Title: Glycine max Methyltransferase (LOC100796104)

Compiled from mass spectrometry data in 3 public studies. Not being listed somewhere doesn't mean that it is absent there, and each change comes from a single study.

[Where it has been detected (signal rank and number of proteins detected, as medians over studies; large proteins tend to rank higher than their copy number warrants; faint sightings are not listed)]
• radicle	rank 960 of 3100 (1 study)
• root	rank 1400 of 5500 (1 study)
• leaf	rank 4900 of 7200 (1 study)